**Muscle insulin receptor knockout and amino acid metabolites in mouse gastrocnemius**

Mice lacking the insulin receptor specifically in skeletal muscle, made by Cre-lox recombination, were compared with floxed controls. Both groups received saline vehicle, and free amino acids in gastrocnemius muscle were measured by targeted LC-MS/MS. Insulin signalling in muscle restrains protein breakdown through the proteasome and autophagy.

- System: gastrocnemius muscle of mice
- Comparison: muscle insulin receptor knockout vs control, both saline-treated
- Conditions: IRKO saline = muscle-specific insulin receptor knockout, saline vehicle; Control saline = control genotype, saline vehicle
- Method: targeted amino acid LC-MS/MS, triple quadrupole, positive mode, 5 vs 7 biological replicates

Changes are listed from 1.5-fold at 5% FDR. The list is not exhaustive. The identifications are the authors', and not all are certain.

Of 35 compounds compared, 5 were higher and 2 lower in “IRKO saline” than in “Control saline”.

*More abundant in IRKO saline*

| metabolite | fold | q |
| --- | --- | --- |
| Phosphoethanolamine | 2.3× | 0.002 |
| Cystine | 1.9× | 0.008 |
| Asparagine | 1.8× | 0.05 |
| Glutamine | 1.6× | 0.004 |
| Glycine | 1.6× | 0.04 |

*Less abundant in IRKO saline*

| name | fold | q |
| --- | --- | --- |
| Anserine | 2.1× | 0.0004 |
| Carnosine | 1.8× | 0.0004 |

The histidine dipeptides anserine and carnosine are lower in the knockout muscle. Glutamine, glycine, asparagine and cystine are higher.